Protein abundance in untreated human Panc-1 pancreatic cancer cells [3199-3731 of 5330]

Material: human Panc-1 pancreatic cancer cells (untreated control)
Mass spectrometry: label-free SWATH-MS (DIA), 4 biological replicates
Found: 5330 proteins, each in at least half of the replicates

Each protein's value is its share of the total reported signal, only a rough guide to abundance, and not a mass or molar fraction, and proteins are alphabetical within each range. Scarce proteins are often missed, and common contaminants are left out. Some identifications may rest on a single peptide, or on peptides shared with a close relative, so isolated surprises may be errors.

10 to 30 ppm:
Acetoacetyl-CoA synthetase (AACS); Protein AATF (AATF); ATP-binding cassette sub-family D member 1 (ABCD1); sn-1-specific diacylglycerol lipase ABHD11 (ABHD11); Phosphatidylserine lipase ABHD16A (ABHD16A); Activator of basal transcription 1 (ABT1); Short-chain specific acyl-CoA dehydrogenase, mitochondrial (ACADS); Arf-GAP with coiled-coil, ANK repeat and PH domain-containing protein 2 (ACAP2); Actin, cytoplasmic 2 (ACTG1); Aminoacylase-1 (ACY1).
Acylphosphatase-1 (ACYP1); Alpha-adducin (ADD1); ATPase family gene 2 protein homolog A (AFG2A); ATPase family gene 2 protein homolog B (AFG2B); Arf-GAP domain and FG repeat-containing protein 1 (AGFG1); Protein argonaute-1 (AGO1); 1-acyl-sn-glycerol-3-phosphate acyltransferase alpha (AGPAT1); 1-acyl-sn-glycerol-3-phosphate acyltransferase beta (AGPAT2); Protein ELYS (AHCTF1); LIM domain-containing protein ajuba (AJUBA).
A-kinase anchor protein 1, mitochondrial (AKAP1); Aldehyde dehydrogenase, mitochondrial (ALDH2); Dolichyl pyrophosphate Man9GlcNAc2 alpha-1,3-glucosyltransferase (ALG6); RNA demethylase ALKBH5 (ALKBH5); E3 ubiquitin-protein ligase AMFR (AMFR); Anaphase-promoting complex subunit 1 (ANAPC1); Anaphase-promoting complex subunit 5 (ANAPC5); Anaphase-promoting complex subunit 7 (ANAPC7); Ankyrin repeat domain-containing protein 40 (ANKRD40); AP-1 complex subunit gamma-like 2 (AP1G2).
AP-1 complex subunit sigma-3 (AP1S3); AP-3 complex subunit sigma-2 (AP3S2); ADP-ribosylation factor GTPase-activating protein 2 (ARFGAP2); Brefeldin A-inhibited guanine nucleotide-exchange protein 2 (ARFGEF2); Rho GTPase-activating protein 4 (ARHGAP4); ADP-ribosylation factor-like protein 6-interacting protein 6 (ARL6IP6); Actin-related protein 2/3 complex subunit 1A (ARPC1A); Arsenite methyltransferase (AS3MT); Acid ceramidase (ASAH1); Arf-GAP with SH3 domain, ANK repeat and PH domain-containing protein 2 (ASAP2).
Activating signal cointegrator 1 complex subunit 1 (ASCC1); Probable bifunctional dTTP/UTP pyrophosphatase/methyltransferase protein (ASMTL); Ubiquitin-like protein ATG12 (ATG12); Autophagy protein 5 (ATG5); Polyamine-transporting ATPase 13A3 (ATP13A3); V-type proton ATPase 116 kDa subunit a 2 (ATP6V0A2); V-type proton ATPase subunit D (ATP6V1D); Ataxin-2 (ATXN2); Ataxin-7-like protein 3B (ATXN7L3B); Aurora kinase A (AURKA).
Aurora kinase B (AURKB); Cell death regulator Aven (AVEN); BPTF-associated chromatin complex component 1 (BACC1); Bcl-2 homologous antagonist/killer (BAK1); Pre-mRNA-splicing factor SPF27 (BCAS2); Branched-chain-amino-acid aminotransferase, cytosolic (BCAT1); Branched-chain-amino-acid aminotransferase, mitochondrial (BCAT2); 2-oxoisovalerate dehydrogenase subunit alpha, mitochondrial (BCKDHA); Baculoviral IAP repeat-containing protein 2 (BIRC2); Serine hydrolase BPHL (BPHL).
Lys-63-specific deubiquitinase BRCC36 (BRCC3); Bromodomain-containing protein 2 (BRD2); BRO1 domain-containing protein BROX (BROX); BSD domain-containing protein 1 (BSDC1); TATA-binding protein-associated factor 172 (BTAF1); Protein C10 (C12orf57); Ashwin (C2orf49); UPF0489 protein C5orf22 (C5orf22); Splicing factor C9orf78 (C9orf78); Carbonic anhydrase 2 (CA2).
Caspase-8 (CASP8); 3-oxoacyl-[acyl-carrier-protein] reductase (CBR4); Coiled-coil and C2 domain-containing protein 1A (CC2D1A); Coiled-coil and C2 domain-containing protein 1B (CC2D1B); Coiled-coil domain-containing protein 137 (CCDC137); Coiled-coil domain-containing protein 43 (CCDC43); Coiled-coil domain-containing protein 50 (CCDC50); Coiled-coil domain-containing protein 9 (CCDC9); Coiled-coil domain-containing protein 90B, mitochondrial (CCDC90B); G2/mitotic-specific cyclin-B2 (CCNB2).
Ubiquitin-conjugating enzyme E2 R1 (CDC34); Pre-mRNA-processing factor 17 (CDC40); Borealin (CDCA8); Cyclin-dependent kinase 2-associated protein 1 (CDK2AP1); Mitochondrial tRNA methylthiotransferase CDK5RAP1 (CDK5RAP1); CDK5 regulatory subunit-associated protein 3 (CDK5RAP3); Centromere protein H (CENPH); Centrosomal protein 43 (CEP43); Centrosomal protein of 55 kDa (CEP55); Centrosomal protein of 97 kDa (CEP97).
Ceramide synthase 6 (CERS6); Ceramide transfer protein (CERT1); Cingulin (CGN); Coiled-coil-helix-coiled-coil-helix domain-containing protein 5 (CHCHD5); MICOS complex subunit MIC25 (CHCHD6); Choline kinase alpha (CHKA); Charged multivesicular body protein 4a (CHMP4A); N-chimaerin (CHN1); Carbohydrate sulfotransferase 14 (CHST14); Chromosome transmission fidelity protein 18 homolog (CHTF18).
CLIP-associating protein 1 (CLASP1); Bis(monoacylglycero)phosphate synthase CLN5 (CLN5); Polyribonucleotide 5'-hydroxyl-kinase Clp1 (CLP1); ATP-dependent Clp protease proteolytic subunit, mitochondrial (CLPP); Calponin-3 (CNN3); CCR4-NOT transcription complex subunit 3 (CNOT3); 2',3'-cyclic-nucleotide 3'-phosphodiesterase (CNP); Cytochrome c oxidase assembly factor 7 (COA7); Conserved oligomeric Golgi complex subunit 5 (COG5); COMM domain-containing protein 10 (COMMD10).
COMM domain-containing protein 6 (COMMD6); Cytochrome c oxidase assembly protein COX11, mitochondrial (COX11); Cleavage and polyadenylation specificity factor subunit 2 (CPSF2); Cleavage and polyadenylation specificity factor subunit 4 (CPSF4); Carnitine O-acetyltransferase (CRAT); Cytokine receptor-like factor 3 (CRLF3); Casein kinase I isoform alpha (CSNK1A1); CTD nuclear envelope phosphatase 1 (CTDNEP1); Cullin-2 (CUL2); Cullin-4A (CUL4A).
Pre-mRNA-splicing factor CWC22 homolog (CWC22); Coxsackievirus and adenovirus receptor (CXADR); DDB1- and CUL4-associated factor 7 (DCAF7); Dynactin subunit 5 (DCTN5); N(G),N(G)-dimethylarginine dimethylaminohydrolase 1 (DDAH1); Decreased expression in renal and prostate cancer protein (DERPC); Dihydroorotate dehydrogenase (quinone), mitochondrial (DHODH); Dehydrogenase/reductase SDR family member 4 (DHRS4); Probable ATP-dependent RNA helicase DHX35 (DHX35); Endoribonuclease Dicer (DICER1).
Death-inducer obliterator 1 (DIDO1); ATP synthase subunit s, mitochondrial (DMAC2L); DnaJ homolog subfamily B member 12 (DNAJB12); Dynamin-1 (DNM1); Dynamin-binding protein (DNMBP); Protein DPCD (DPCD); Diphthine methyl ester synthase (DPH5); Dolichol-phosphate mannosyltransferase subunit 1 (DPM1); Desmoglein-2 (DSG2); Dystonin (DST).
Enoyl-CoA delta isomerase 2 (ECI2); Elongation factor-like GTPase 1 (EFL1); EP300-interacting inhibitor of differentiation 2 (EID2); Probable RNA-binding protein EIF1AD (EIF1AD); EARP and GARP complex-interacting protein 1 (EIPR1); ELMO domain-containing protein 2 (ELMOD2); ER membrane protein complex subunit 9 (EMC9); Epithelial cell adhesion molecule (EPCAM); Epsin-1 (EPN1); ELKS/Rab6-interacting/CAST family member 1 (ERC1).
General transcription and DNA repair factor IIH helicase subunit XPD (ERCC2); Endoplasmic reticulum-Golgi intermediate compartment protein 3 (ERGIC3); ERBB receptor feedback inhibitor 1 (ERRFI1); ESF1 homolog (ESF1); Persulfide dioxygenase ETHE1, mitochondrial (ETHE1); Exocyst complex component 5 (EXOC5); Exocyst complex component 7 (EXOC7); Protein FAM107B (FAM107B); Protein FAM241B (FAM241B); Protein FAM83H (FAM83H).
FERM, ARHGEF and pleckstrin domain-containing protein 1 (FARP1); F-box only protein 7 (FBXO7); Ferrochelatase, mitochondrial (FECH); Four and a half LIM domains protein 3 (FHL3); FAD-dependent oxidoreductase domain-containing protein 1 (FOXRED1); GA-binding protein alpha chain (GABPA); Glutamyl-tRNA(Gln) amidotransferase subunit B, mitochondrial (GATB); Glutamyl-tRNA(Gln) amidotransferase subunit C, mitochondrial (GATC); Glutaryl-CoA dehydrogenase, mitochondrial (GCDH); Golgi to ER traffic protein 4 homolog (GET4).
Alpha-galactosidase A (GLA); Cytokine-like nuclear factor N-PAC (GLYR1); Golgin subfamily A member 2 (GOLGA2); Golgin subfamily A member 7 (GOLGA7); Golgin subfamily B member 1 (GOLGB1); Golgi-associated PDZ and coiled-coil motif-containing protein (GOPC); Progranulin (GRN); Gasdermin-D (GSDMD); Glycogen synthase kinase-3 beta (GSK3B); General transcription factor IIH subunit 3 (GTF2H3).
General transcription factor 3C polypeptide 4 (GTF3C4); General transcription factor 3C polypeptide 5 (GTF3C5); GTP-binding protein 8 (GTPBP8); Glycogen [starch] synthase, muscle (GYS1); Histone H1.2 (H1-2); HCLS1-associated protein X-1 (HAX1); HBS1-like protein (HBS1L); Protein deacetylase HDAC6 (HDAC6); Hepatoma-derived growth factor-related protein 2 (HDGFL2); Methyltransferase HEMK2 (HEMK2).
Huntingtin-interacting protein 1 (HIP1); Huntingtin-interacting protein 1-related protein (HIP1R); HIRA-interacting protein 3 (HIRIP3); HLA class I histocompatibility antigen, B alpha chain (HLA-B); Porphobilinogen deaminase (HMBS); Hydroxymethylglutaryl-CoA synthase, cytoplasmic (HMGCS1); Heme oxygenase 1 (HMOX1); BLOC-2 complex member HPS6 (HPS6); 3-keto-steroid reductase/17-beta-hydroxysteroid dehydrogenase 7 (HSD17B7); Heat shock 70 kDa protein 13 (HSPA13).
Protein-S-isoprenylcysteine O-methyltransferase (ICMT); Isopentenyl-diphosphate Delta-isomerase 1 (IDI1); Antiviral innate immune response effector IFIT1 (IFIT1); Interferon-induced protein with tetratricopeptide repeats 5 (IFIT5); Interleukin-1 receptor-associated kinase 1 (IRAK1); Interferon regulatory factor 3 (IRF3); Pre-mRNA-splicing factor ISY1 homolog (ISY1); Inositol 1,4,5-trisphosphate receptor-interacting protein (ITPRIP); Protein jagunal homolog 1 (JAGN1); Voltage-gated potassium channel subunit beta-3 (KCNAB3).
Lysine-specific demethylase 3B (KDM3B); 3-ketodihydrosphingosine reductase (KDSR); KH domain-containing, RNA-binding, signal transduction-associated protein 3 (KHDRBS3); Kinesin-like protein KIF23 (KIF23); Kinesin-like protein KIFC1 (KIFC1); Kinetochore-associated protein 1 (KNTC1); Dolichyl-diphosphooligosaccharide--protein glycosyltransferase subunit KCP2 (KRTCAP2); Neural cell adhesion molecule L1 (L1CAM); Ragulator complex protein LAMTOR2 (LAMTOR2); La-related protein 4B (LARP4B).
Inner nuclear membrane protein Man1 (LEMD3); LETM1 domain-containing protein 1 (LETMD1); Legumain (LGMN); Endoplasmic reticulum junction formation protein lunapark (LNPK); Leucine-rich repeat-containing protein 57 (LRRC57); Leucine-rich repeat flightless-interacting protein 2 (LRRFIP2); Protein LSM14 homolog A (LSM14A); E3 ubiquitin-protein ligase listerin (LTN1); Mitotic spindle assembly checkpoint protein MAD2A (MAD2L1); Protein MAK16 homolog (MAK16).
Lysosomal alpha-mannosidase (MAN2B1); MAP kinase-activated protein kinase 2 (MAPKAPK2); Magnesium-dependent phosphatase 1 (MDP1); Male-enhanced antigen 1 (MEA1); Methyl-CpG-binding protein 2 (MECP2); Enoyl-[acyl-carrier-protein] reductase, mitochondrial (MECR); Mediator of RNA polymerase II transcription subunit 16 (MED16); Maternal embryonic leucine zipper kinase (MELK); Protein-L-histidine N-pros-methyltransferase (METTL9); Mitochondrial fission factor (MFF).
Mitofusin-2 (MFN2); Alpha-1,3-mannosyl-glycoprotein 2-beta-N-acetylglucosaminyltransferase (MGAT1); Uroporphyrinogen-III synthase (Mgu); Mitochondrial intermediate peptidase (MIPEP); Protein MIS12 homolog (MIS12); Mitotic interactor and substrate of PLK1 (MISP); Protein ENL (MLLT1); Methylmalonyl-CoA mutase, mitochondrial (MMUT); MOB-like protein phocein (MOB4); Mortality factor 4-like protein 1 (MORF4L1).
Helicase MOV-10 (MOV10); DNA-3-methyladenine glycosylase (MPG); U3 small nucleolar ribonucleoprotein protein MPP10 (MPHOSPH10); MORF4 family-associated protein 1 (MRFAP1); rRNA methyltransferase 1, mitochondrial (MRM1); Large ribosomal subunit protein uL16m (MRPL16); Large ribosomal subunit protein bL35m (MRPL35); Large ribosomal subunit protein mL42 (MRPL42); Large ribosomal subunit protein mL63 (MRPL57); Small ribosomal subunit protein bS18m (MRPS18C).
Small ribosomal subunit protein bS21m (MRPS21); Large ribosomal subunit protein mL65 (MRPS30); NADH-ubiquinone oxidoreductase chain 3 (MT-ND3); Metastasis-associated protein MTA3 (MTA3); Transcription termination factor 3, mitochondrial (MTERF3); Phosphatidylinositol-3-phosphate phosphatase MTMR1 (MTMR1); Phosphatidylinositol-3,5-bisphosphate 3-phosphatase MTMR2 (MTMR2); 5-taurinomethyluridine-[tRNA] synthase subunit MTO1, mitochondrial (MTO1); Serine/threonine-protein kinase mTOR (MTOR); Myosin-14 (MYH14).
Myosin regulatory light polypeptide 9 (MYL9); Unconventional myosin-XVIIIa (MYO18A); Unconventional myosin-XIX (MYO19); Mitotic-spindle organizing protein 2A (MZT2A); N-alpha-acetyltransferase 35, NatC auxiliary subunit (NAA35); N-alpha-acetyltransferase 40 (NAA40); NBAS subunit of NRZ tethering complex (NBAS); Nuclear cap-binding protein subunit 3 (NCBP3); SH2/SH3 adapter protein NCK1 (NCK1); Nuclear receptor coactivator 5 (NCOA5).
Nuclear distribution protein nudE homolog 1 (NDE1); NADH dehydrogenase [ubiquinone] 1 alpha subcomplex subunit 11 (NDUFA11); NADH dehydrogenase [ubiquinone] 1 alpha subcomplex subunit 3 (NDUFA3); E3 ubiquitin-protein ligase NEDD4 (NEDD4); Serine/threonine-protein kinase Nek7 (NEK7); Negative elongation factor A (NELFA); Nuclear factor of activated T-cells 5 (NFAT5); NFATC2-interacting protein (NFATC2IP); NF-kappa-B inhibitor beta (NFKBIB); Cysteine desulfurase (NFS1).
NFU1 iron-sulfur cluster scaffold homolog, mitochondrial (NFU1); Nuclear transcription factor Y subunit gamma (NFYC); Non-homologous end-joining factor 1 (NHEJ1); Na(+)/H(+) exchange regulatory cofactor NHE-RF2 (NHERF2); NmrA-like family domain-containing protein 1 (NMRAL1); Nucleolar protein 3 (NOL3); U3 small nucleolar RNA-associated protein NOL7 (NOL7); Polynucleotide 5'-hydroxyl-kinase NOL9 (NOL9); Nucleolar protein 14 (NOP14); Atrial natriuretic peptide receptor 2 (NPR2).
Nurim (NRM); Protein numb homolog (NUMB); Nuclear pore complex protein Nup50 (NUP50); Nucleoporin p58/p45 (NUP58); Obscurin (OBSCN); Protein OS-9 (OS9); Oxysterol-binding protein-related protein 11 (OSBPL11); Osteopetrosis-associated transmembrane protein 1 (OSTM1); Protein kinase C and casein kinase substrate in neurons protein 3 (PACSIN3); Poly(A) polymerase alpha (PAPOLA).
Poly(A)-specific ribonuclease PARN (PARN); Pterin-4-alpha-carbinolamine dehydratase 2 (PCBD2); Programmed cell death protein 2-like (PDCD2L); cGMP-specific 3',5'-cyclic phosphodiesterase (PDE5A); Pyruvate dehydrogenase phosphatase regulatory subunit, mitochondrial (PDPR); Peroxisomal membrane protein PEX16 (PEX16); Peroxisomal biogenesis factor 3 (PEX3); Phosphorylated adapter RNA export protein (PHAX); PHD finger protein 6 (PHF6); GPI-anchor transamidase component PIGS (PIGS).
GPI-anchor transamidase component PIGU (PIGU); Phosphatidylserine decarboxylase proenzyme, mitochondrial (PISD); Phospholipase B-like 1 (PLBD1); 1-phosphatidylinositol 4,5-bisphosphate phosphodiesterase beta-3 (PLCB3); 5'-3' exonuclease PLD3 (PLD3); Protein PML (PML); Paraneoplastic antigen Ma2 (PNMA2); Pyridoxine-5'-phosphate oxidase (PNPO); DNA polymerase delta catalytic subunit (POLD1); DNA polymerase delta subunit 2 (POLD2).
DNA polymerase epsilon subunit 4 (POLE4); DNA-directed RNA polymerase II subunit RPB1 (POLR2A); DNA-directed RNA polymerase II subunit RPB7 (POLR2G); DNA-directed RNA polymerase III subunit RPC6 (POLR3F); Protein O-linked-mannose beta-1,2-N-acetylglucosaminyltransferase 1 (POMGNT1); Proteasome maturation protein (POMP); Liprin-beta-1 (PPFIBP1); RelA-associated inhibitor (PPP1R13L); Serine/threonine-protein phosphatase 2A 56 kDa regulatory subunit alpha isoform (PPP2R5A); Serine/threonine-protein phosphatase 4 regulatory subunit 2 (PPP4R2).
Serine/threonine-protein phosphatase 4 regulatory subunit 3A (PPP4R3A); Serine/threonine-protein phosphatase 6 regulatory subunit 3 (PPP6R3); Protein regulator of cytokinesis 1 (PRC1); DNA primase large subunit (PRIM2); Protein kinase C alpha type (PRKCA); Protein kinase C delta type (PRKCD); Pre-mRNA-splicing factor 38B (PRPF38B); Proteasome subunit beta type-8 (PSMB8); Proteasome inhibitor PI31 subunit (PSMF1); Proteasome assembly chaperone 2 (PSMG2).
Proteasome assembly chaperone 4 (PSMG4); Pentatricopeptide repeat-containing protein 1, mitochondrial (PTCD1); Phosphatidylserine synthase 1 (PTDSS1); Protein-tyrosine kinase 2-beta (PTK2B); Tyrosine-protein phosphatase non-receptor type 14 (PTPN14); Pumilio homolog 3 (PUM3); Pseudouridylate synthase 7 homolog (PUS7); Pyrroline-5-carboxylate reductase 3 (PYCR3); Uncharacterized protein FLJ45252 (Q6ZSR9); Glutaminyl-peptide cyclotransferase-like protein (QPCTL).
Ras-related protein Rab-7L1 (RAB29); Ras-related protein Rab-4A (RAB4A); Ras-related protein Rab-5B (RAB5B); Ras-related protein Rab-6B (RAB6B); Ras-related protein Rab-8B (RAB8B); Prenylated Rab acceptor protein 1 (RABAC1); UV excision repair protein RAD23 homolog A (RAD23A); Ras-related protein Ral-A (RALA); Ran-binding protein 3 (RANBP3); Ras-related protein Rap-1A (RAP1A).
Ribonucleoprotein PTB-binding 1 (RAVER1); Retinoblastoma-associated protein (RB1); RNA-binding protein 15 (RBM15); RNA-binding protein 33 (RBM33); RNA-binding protein 6 (RBM6); RNA-binding motif protein, X-linked 2 (RBMX2); Retinoid-binding protein 7 (RBP7); Receptor expression-enhancing protein 6 (REEP6); Regulator of microtubule dynamics protein 3 (RMDN3); Ribonuclease H2 subunit A (RNASEH2A).
E3 ubiquitin ligase RNF121 (RNF121); E3 ubiquitin-protein ligase RNF126 (RNF126); E3 ubiquitin-protein ligase RING2 (RNF2); Ribose-5-phosphate isomerase (RPIA); Ribonuclease P protein subunit p38 (RPP38); Ribosomal protein S6 kinase alpha-5 (RPS6KA5); Regulatory-associated protein of mTOR (RPTOR); RNA polymerase I-specific transcription initiation factor RRN3 (RRN3); Remodeling and spacing factor 1 (RSF1); RUS family member 1 (RUSF1).
RWD domain-containing protein 1 (RWDD1); RWD domain-containing protein 4 (RWDD4); SAP30-binding protein (SAP30BP); SR-related and CTD-associated factor 4 (SCAF4); Scavenger receptor class B member 1 (SCARB1); Retinoid-inducible serine carboxypeptidase (SCPEP1); Protein SDA1 homolog (SDAD1); Syntenin-1 (SDCBP); Stromal cell-derived factor 2-like protein 1 (SDF2L1); Succinate dehydrogenase cytochrome b560 subunit, mitochondrial (SDHC).
SEC14-like protein 2 (SEC14L2); Protein transport protein Sec16A (SEC16A); Protein transport protein Sec61 subunit gamma (SEC61G); Nucleoporin SEH1 (SEH1L); Protein sel-1 homolog 1 (SEL1L); Selenoprotein F (SELENOF); Selenoprotein M (SELENOM); Thioredoxin reductase-like selenoprotein T (SELENOT); Sentrin-specific protease 3 (SENP3); Selenide, water dikinase 1 (SEPHS1).
Plasminogen activator inhibitor 1 (SERPINE1); Splicing factor, suppressor of white-apricot homolog (SFSWAP); Sideroflexin-4 (SFXN4); SH3 domain-binding protein 4 (SH3BP4); Endophilin-B2 (SH3GLB2); SH2 domain-containing adapter protein B (SHB); SHC SH2 domain-binding protein 1 (SHCBP1); NAD-dependent protein deacetylase sirtuin-1 (SIRT1); Solute carrier family 12 member 4 (SLC12A4); Sulfate transporter (SLC26A2).
Long-chain fatty acid transport protein 5 (SLC27A5); Solute carrier family 2, facilitated glucose transporter member 6 (SLC2A6); Zinc transporter 7 (SLC30A7); Solute carrier family 35 member F2 (SLC35F2); Sodium-coupled neutral amino acid symporter 1 (SLC38A1); Anion exchange protein 2 (SLC4A2); Solute carrier family 52, riboflavin transporter, member 2 (SLC52A2); Schlafen family member 13 (SLFN13); Mothers against decapentaplegic homolog 3 (SMAD3); Stromal membrane-associated protein 2 (SMAP2).
SWI/SNF complex subunit SMARCC2 (SMARCC2); Nonsense-mediated mRNA decay factor SMG8 (SMG8); Sphingomyelin phosphodiesterase 4 (SMPD4); Vacuolar-sorting protein SNF8 (SNF8); U4/U6.U5 small nuclear ribonucleoprotein 27 kDa protein (SNRNP27); Sorbin and SH3 domain-containing protein 2 (SORBS2); Transcription factor SOX-9 (SOX9); Sperm-associated antigen 7 (SPAG7); Protein SPATA31F1 (SPATA31F1); Protein spinster homolog 1 (SPNS1).
Sterol regulatory element-binding protein 2 (SREBF2); Splicing regulatory glutamine/lysine-rich protein 1 (SREK1); Serum response factor-binding protein 1 (SRFBP1); Signal recognition particle 19 kDa protein (SRP19); STAM-binding protein (STAMBP); Double-stranded RNA-binding protein Staufen homolog 2 (STAU2); Serine/threonine-protein kinase 10 (STK10); Serine/threonine-protein kinase 38 (STK38); Syntaxin-8 (STX8); Small ubiquitin-related modifier 2 (SUMO2).
Surfeit locus protein 1 (SURF1); Supervillin (SVIL); E3 ubiquitin-protein ligase synoviolin (SYVN1); Transcription initiation factor TFIID subunit 10 (TAF10); Antigen peptide transporter 2 (TAP2); TBC1 domain family member 23 (TBC1D23); V-type proton ATPase 116 kDa subunit a 3 (TCIRG1); Tyrosyl-DNA phosphodiesterase 2 (TDP2); THO complex subunit 5 (THOC5); THO complex subunit 7 (THOC7).
Mitochondrial import inner membrane translocase subunit Tim22 (TIMM22); Mitochondrial import inner membrane translocase subunit Tim29 (TIMM29); Delta(14)-sterol reductase TM7SF2 (TM7SF2); Transmembrane protein 106B (TMEM106B); Transmembrane protein 120A (TMEM120A); Putative divalent cation/proton antiporter TMEM165 (TMEM165); Transmembrane protein 223 (TMEM223); Transmembrane protein 263 (TMEM263); Transmembrane protein 87A (TMEM87A); Transmembrane protein 87B (TMEM87B).
Sigma intracellular receptor 2 (TMEM97); Torsin-1A-interacting protein 2 (TOR1AIP2); Tumor protein p63-regulated gene 1-like protein (TPRG1L); Tumor necrosis factor receptor type 1-associated DEATH domain protein (TRADD); TNF receptor-associated factor 2 (TRAF2); TNF receptor-associated factor 4 (TRAF4); Trafficking protein particle complex subunit 1 (TRAPPC1); Trafficking protein particle complex subunit 2 (TRAPPC2); Trafficking protein particle complex subunit 2-like protein (TRAPPC2L); tRNA (uracil-5-)-methyltransferase homolog B (TRMT2B).
Transient receptor potential cation channel subfamily V member 2 (TRPV2); TSC22 domain family protein 4 (TSC22D4); tRNA-splicing endonuclease subunit Sen34 (TSEN34); Tetraspanin-15 (TSPAN15); Tetraspanin-3 (TSPAN3); Testis-specific Y-encoded-like protein 5 (TSPYL5); 18S rRNA aminocarboxypropyltransferase (TSR3); Thiosulfate sulfurtransferase (TST); Tetratricopeptide repeat protein 27 (TTC27); Tetratricopeptide repeat protein 4 (TTC4).
Dual specificity protein kinase TTK (TTK); Tubulin alpha-4A chain (TUBA4A); Gamma-tubulin complex component 2 (TUBGCP2); Gamma-taxilin (TXLNG); Ubiquitin-conjugating enzyme E2 G2 (UBE2G2); Ubiquitin-protein ligase E3C (UBE3C); Ubiquitin conjugation factor E4 A (UBE4A); Ubiquitin-conjugating enzyme E2 variant 3 (UEVLD); Protein unc-119 homolog B (UNC119B); Ubiquitin carboxyl-terminal hydrolase 11 (USP11).
Ubiquitin carboxyl-terminal hydrolase 15 (USP15); Ubiquitin carboxyl-terminal hydrolase 19 (USP19); Ubiquitin carboxyl-terminal hydrolase 8 (USP8); Probable U3 small nucleolar RNA-associated protein 11 (UTP11); Small subunit processome component 20 homolog (UTP20); UDP-glucuronic acid decarboxylase 1 (UXS1); Protein UXT (UXT); Vacuolar protein sorting-associated protein 16 homolog (VPS16); Vacuolar protein sorting-associated protein 26B (VPS26B); Vacuolar protein sorting-associated protein 26C (VPS26C).
Vacuolar protein sorting-associated protein 33A (VPS33A); Vacuolar protein sorting-associated protein 37B (VPS37B); Vacuolar protein sorting-associated protein 45 (VPS45); Vacuolar protein sorting-associated protein 8 homolog (VPS8); Vesicle transport through interaction with t-SNAREs homolog 1B (VTI1B); Tryptophan--tRNA ligase, mitochondrial (WARS2); WASH complex subunit 4 (WASHC4); WD repeat-containing protein 19 (WDR19); WD repeat-containing protein 25 (WDR25); WD repeat domain phosphoinositide-interacting protein 2 (WIPI2).
Xaa-Pro aminopeptidase 3 (XPNPEP3); YEATS domain-containing protein 4 (YEATS4); Protein YIF1A (YIF1A); Protein YIPF5 (YIPF5); Zinc finger CCCH domain-containing protein 14 (ZC3H14); Zinc finger CCCH domain-containing protein 7B (ZC3H7B); Zinc finger CCHC domain-containing protein 8 (ZCCHC8); AN1-type zinc finger protein 6 (ZFAND6); Zinc finger MIZ domain-containing protein 2 (ZMIZ2); Zinc finger protein 516 (ZNF516).
Zinc finger protein 638 (ZNF638); Zinc finger HIT domain-containing protein 2 (ZNHIT2); E3 ubiquitin-protein ligase ZNRF2 (ZNRF2).